# BT_0379, UDP-glucose 6-dehydrogenase (EC 1.1.1.22), Bacteroides thetaiotaomicron

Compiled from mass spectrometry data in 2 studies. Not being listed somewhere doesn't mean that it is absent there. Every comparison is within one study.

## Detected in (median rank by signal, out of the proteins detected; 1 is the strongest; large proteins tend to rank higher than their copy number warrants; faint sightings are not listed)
- cultured cells: rank 1200 of 2000 (2 studies, 1100 to 1200)

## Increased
- mucin vs glucose as sole carbon source — Bacteroides thetaiotaomicron VPI-5482 cultures in minimal medium — 5.2-fold (n=3)
- yeast protein vs glucose as sole carbon source — Bacteroides thetaiotaomicron VPI-5482 cultures in minimal medium — 5.7-fold (n=3)